Title: Homo sapiens Leucine-rich repeat-containing protein 1 (LRRC1) [Q9BTT6] (entries 1 to 178 of 356)

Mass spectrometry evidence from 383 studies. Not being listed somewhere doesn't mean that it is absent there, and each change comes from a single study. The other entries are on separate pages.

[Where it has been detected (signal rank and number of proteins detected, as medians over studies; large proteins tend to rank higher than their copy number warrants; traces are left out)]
• intestinal organoid monolayers (Homo sapiens with microbial community)  rank 560 of 6300 (1 study)
• intestinal epithelial cell monolayers  rank 580 of 5500 (1 study)
• jejunal enteroids  rank 1000 of 6700 (1 study)
• induced hepatocytes  rank 1000 of 5900 (1 study)
• cultured breast cell line  rank 1200 of 6900 (1 study)
• OECM-1 cells  rank 1200 of 6700 (1 study)
• organotypic epidermis  rank 1300 of 6700 (1 study)
• jejunal mucosa  rank 1400 of 6400 (1 study)
• enteroids  rank 1400 of 6300 (1 study)
• RT-112 cells  rank 910 of 2600 (1 study)
• MCF7-TR cells  rank 1000 of 3100 (1 study)
• chorionic villi  rank 760 of 1500 (1 study)
• jejunal enterocytes  rank 1600 of 6200 (1 study)
• placental villi (Homo sapiens with Zika virus)  rank 1100 of 3200 (1 study)
• LS1034 cells  rank 1800 of 7900 (1 study)
• BeWo b30 cells  rank 1300 of 4000 (1 study)
• ARPE-19 cells  rank 1900 of 8300 (1 study)
• placental villi  rank 1200 of 3200 (1 study)
• skin organoid epidermis  rank 1800 of 7100 (1 study)
• MDA-MB-415 cells  rank 1500 of 4000 (1 study)
• hepatic progenitor cells  rank 1400 of 3400 (1 study)
• KYSE-270 cells  rank 2200 of 8300 (1 study)
• placenta barrier model  rank 2000 of 7000 (1 study)
• stem cell-derived islets  rank 1800 of 4700 (1 study)
• endometrium  rank 1600 of 4000 (1 study)
• HBLAK cells  rank 1300 of 2400 (1 study)
• colon goblet cells  rank 2200 of 6800 (1 study)
• pancreatic cancer cell lines  rank 1600 of 3500 (1 study)
• ACH-3P cells  rank 1400 of 2600 (1 study)
• hepatocyte-like cells  rank 1600 of 3300 (1 study)
• A431 cells  rank 2500 of 7900 (3 studies, 1900 to 3100)
• EGI-1 cells  rank 2200 of 5800 (1 study)
• Capan-2 cells  rank 2000 of 4900 (1 study)
• MDA-MB-468 cells  rank 2400 of 6700 (3 studies, 1800 to 3300)
• placenta  rank 1500 of 2500 (1 study)
• SK-BR-3 cells  rank 2300 of 5600 (3 studies, 2200 to 3400)
• colon organoids  rank 2200 of 5400 (2 studies, 1800 to 2600)
• keratinocytes  rank 2000 of 4100 (2 studies, 1200 to 2700)
• Hep3B2.1-7 cells  rank 2500 of 6600 (1 study)
• intestine  rank 1600 of 2600 (1 study)
• lung tumor  rank 2500 of 6800 (2 studies, 720 to 4300)
• Caco-2 cells (Homo sapiens with Severe acute respiratory syndrome coronavirus 2)  rank 2200 of 5100 (4 studies, 1700 to 3200)
• NCI-H1568 cells  rank 2600 of 7200 (1 study)
• Caco-2 cells  rank 2200 of 4900 (6 studies, 1100 to 2900)
• LS180 cells  rank 3300 of 11000 (1 study)
• CaOV3 cells  rank 2200 of 5000 (1 study)
• esophagus  rank 2400 of 6000 (1 study)
• transplanted colon organoids  rank 2600 of 6700 (1 study)
• JJN-3 cells  rank 2900 of 8400 (1 study)
• H441 cells  rank 2800 of 7700 (2 studies, 2400 to 3300)
• N/TERT-1 keratinocytes  rank 2700 of 6900 (1 study)
• KM12L4a cells  rank 2400 of 5600 (1 study)
• KM12 cells  rank 2400 of 5500 (2 studies, 2100 to 2700)
• glioblastoma stem cells  rank 1600 of 2500 (1 study)
• kidney  rank 2000 of 3900 (1 study)
• VM-Cub-1 cells  rank 1600 of 2400 (1 study)
• SNU-C5 cells (Homo sapiens with Escherichia coli)  rank 3200 of 9100 (1 study)
• SeAx cells  rank 2000 of 3500 (1 study)
• kidney organoids  rank 2200 of 4200 (1 study)
• HepG2 cells  rank 2800 of 6700 (17 studies, middle half 2300 to 3200)
• prostate cancer organoids  rank 2900 of 7100 (1 study)
• Panc 10.05 cells  rank 2500 of 5500 (1 study)
• DAOY cells  rank 2900 of 7000 (1 study)
• colorectal adenoma  rank 2500 of 5200 (2 studies, 2400 to 2600)
• pancreas  rank 2700 of 6200 (1 study)
• mammary xenograft tumor (Homo sapiens with Mus musculus)  rank 3200 of 8100 (1 study)
• SNU-C5 cells  rank 3100 of 8000 (1 study)
• proximal tubular epithelial cells  rank 2800 of 6400 (1 study)
• HEK293A cells  rank 2400 of 4400 (1 study)
• GP2d cells  rank 2800 of 6200 (1 study)
• HepAD38 cells  rank 2400 of 4400 (1 study)
• colorectal cancer organoids  rank 2900 of 6300 (2 studies, 2000 to 3800)
• Huh7 cells (Homo sapiens with Severe acute respiratory syndrome coronavirus 2)  rank 2800 of 5900 (2 studies, 1800 to 3800)
• colon mucosa  rank 2200 of 3700 (4 studies, 1400 to 2900)
• SU.86.86 cells  rank 3300 of 7900 (1 study)
• BT-474 cells  rank 3200 of 7700 (2 studies, 2300 to 4200)
• diffuse intrinsic pontine glioma cells  rank 2300 of 3800 (1 study)
• HPAF-II cells  rank 2600 of 4900 (1 study)
• pancreatic duct-like organoids  rank 2700 of 5200 (2 studies, 2100 to 3200)
• trophoblast stem cells  rank 2700 of 5200 (2 studies, 1700 to 3700)
• Huh7 cells (Homo sapiens with SARS coronavirus)  rank 3000 of 6500 (1 study)
• AsPC-1 cells  rank 2800 of 5300 (2 studies, 2700 to 2900)
• choroid plexus organoids  rank 3000 of 6300 (1 study)
• Calu-3 cells  rank 3300 of 7400 (2 studies, 2700 to 4000)
• retinal pigment epithelium  rank 3300 of 7100 (1 study)
• Huh7 cells  rank 3400 of 7500 (8 studies, middle half 2600 to 3800)
• SW48 cells  rank 2300 of 3400 (1 study)
• ileum  rank 2300 of 3500 (1 study)
• iPSC-derived retinal pigment epithelium  rank 3400 of 7600 (1 study)
• HCC1937 cells  rank 2500 of 4100 (1 study)
• MCF-7 cells  rank 3200 of 6600 (17 studies, middle half 2500 to 3800)
• LS174T cells  rank 2700 of 4700 (2 studies, 2300 to 3200)
• sperm  rank 3300 of 6800 (2 studies, 3100 to 3500)
• HEK293 cells  rank 3400 of 7200 (23 studies, middle half 2800 to 4100)
• iPSC-derived cardiomyocytes  rank 3800 of 8800 (2 studies, 3300 to 4200)
• BT-20 cells  rank 3100 of 6000 (2 studies, 2600 to 3600)
• Huh1 cells  rank 3100 of 5900 (2 studies, 2300 to 3900)
• DLD-1 cells  rank 2500 of 3800 (7 studies, 1300 to 3400)
• SNU-423 cells  rank 3300 of 6600 (1 study)
• cancer cell lines  rank 3300 of 6600 (1 study)
• A549 cells  rank 3700 of 8000 (5 studies, 2900 to 5900)
• OV231 cells  rank 3500 of 7200 (1 study)
• HT-29 cells  rank 3700 of 8300 (4 studies, 2700 to 4700)
• urinary bladder  rank 2800 of 4600 (1 study)
• iPSC-derived astrocytes  rank 3400 of 6800 (3 studies, 2100 to 4600)
• T47D cells  rank 3300 of 6200 (2 studies, 2400 to 4100)
• blastocyst  rank 3100 of 5800 (1 study)
• EBC-1 cells  rank 2900 of 5000 (2 studies, 1600 to 4200)
• trophectoderm-like cells  rank 3900 of 8600 (1 study)
• KM12SM cells  rank 3400 of 6700 (1 study)
• HAP1 cells  rank 3600 of 7100 (10 studies, middle half 3200 to 3800)
• gastric cancer cell lines  rank 3700 of 7500 (1 study)
• bronchial epithelial cells  rank 3100 of 5500 (1 study)
• colon  rank 2800 of 4400 (3 studies, 2300 to 3500)
• OVCAR-3 cells  rank 3900 of 8700 (2 studies, 3200 to 4700)
• HPAC cells  rank 3300 of 6100 (1 study)
• induced pluripotent stem cells  rank 3600 of 7300 (5 studies, 3400 to 5300)
• NCI-H292 cells  rank 3300 of 6000 (1 study)
• bronchial epithelial cells (Homo sapiens with Severe acute respiratory syndrome-related coronavirus)  rank 3100 of 5400 (1 study)
• VCaP cells  rank 3600 of 7100 (1 study)
• cerebral organoids  rank 3100 of 5400 (4 studies, 1300 to 5200)
• Calu-3 cells (Homo sapiens with Severe acute respiratory syndrome coronavirus 2)  rank 3700 of 7400 (3 studies, 2700 to 3900)
• colon cancer cells  rank 3400 of 6100 (1 study)
• A549 cells (Homo sapiens with Influenza A virus)  rank 4000 of 8600 (1 study)
• PEO1 cells  rank 3400 of 6300 (1 study)
• lentoid bodies  rank 4100 of 8700 (1 study)
• SaOS-2 cells  rank 3600 of 7000 (1 study)
• HaCaT cells  rank 4000 of 8400 (3 studies, 2000 to 4100)
• ovarian carcinoma  rank 2900 of 4400 (1 study)
• kidney tubulointerstitium  rank 3600 of 6800 (1 study)
• T-REx-293 cells  rank 4100 of 8900 (1 study)
• NIH:OVCAR-3 cells  rank 3100 of 4900 (1 study)
• Ishikawa cells  rank 3700 of 6800 (1 study)
• Huh7 cells (Homo sapiens with MERS coronavirus)  rank 3700 of 6900 (1 study)
• SKOV3-IP1 cells  rank 3500 of 6300 (1 study)
• HEK293 Flp-In cells  rank 4100 of 8400 (1 study)
• bile duct  rank 3000 of 4600 (1 study)
• SW480 cells  rank 4000 of 7900 (5 studies, 3200 to 4700)
• MDA-MB-231-LM2 cells  rank 3400 of 5600 (1 study)
• 293T cells  rank 3900 of 7600 (1 study)
• HCT-15 cells  rank 3500 of 5900 (2 studies)
• MCF7 and T47D cells  rank 3900 of 7400 (1 study)
• 293T cells (Homo sapiens with Severe acute respiratory syndrome coronavirus 2)  rank 3900 of 7600 (1 study)
• PSN1 cells  rank 4300 of 8900 (1 study)
• NCI-H660 cells  rank 4400 of 9500 (1 study)
• MCF10A cells  rank 3800 of 6800 (4 studies, 2800 to 4200)
• exocrine pancreas  rank 3800 of 6700 (1 study)
• QBI-293 cells  rank 3800 of 7000 (1 study)
• bronchial epithelial cells (Homo sapiens with Severe acute respiratory syndrome coronavirus 2)  rank 3400 of 5400 (1 study)
• HCT116 cells  rank 3600 of 6100 (20 studies, middle half 2500 to 4000)
• low-grade serous ovarian carcinoma cell lines  rank 3500 of 5500 (1 study)
• ERα-CALUX cells  rank 3200 of 4700 (1 study)
• SUM159PT cells  rank 3500 of 5600 (3 studies, 3300 to 4700)
• articular chondrocytes  rank 4000 of 7200 (1 study)
• KM12C cells  rank 3900 of 6800 (1 study)
• D283 Med cells  rank 4700 of 9600 (1 study)
• prostate cancer cells  rank 4400 of 8400 (2 studies, 3000 to 5700)
• patient-derived tumoroids  rank 3900 of 6600 (1 study)
• JHOC-5 cells  rank 4000 of 6900 (2 studies, 3400 to 4500)
• HEK293T cells  rank 4100 of 7100 (17 studies, middle half 3500 to 4700)
• MDA-MB-231 cells  rank 4100 of 7300 (8 studies, middle half 3900 to 4300)
• LNCaP cells  rank 4200 of 7600 (2 studies, 2900 to 5600)
• embryonic stem cells  rank 4300 of 8000 (2 studies, 3000 to 5700)
• RKO cells  rank 3900 of 6500 (2 studies, 3800 to 4000)
• melanoma cells  rank 4200 of 7400 (1 study)
• lung  rank 4900 of 9800 (2 studies, 4200 to 5600)
• iPSC-derived cardiac cells  rank 4100 of 6800 (1 study)
• SCaBER cells  rank 3600 of 5400 (1 study)
• 2-cell embryo  rank 3900 of 6100 (1 study)
• 22Rv1 cells  rank 3600 of 5200 (1 study)
• urothelial cells  rank 4300 of 7500 (1 study)
• SW1463 cells  rank 4600 of 8600 (1 study)
• urothelial cells (Homo sapiens with BK polyomavirus)  rank 4300 of 7500 (1 study)
• ovarian clear cell carcinoma cells  rank 3900 of 6100 (1 study)
• LGG275 astrocytoma cells  rank 3700 of 5300 (1 study)
• colorectal tumor  rank 4500 of 8000 (2 studies, 3900 to 5100)
• T-ALL cells  rank 4400 of 7500 (1 study)
• MOLT-4 cells  rank 4000 of 6100 (1 study)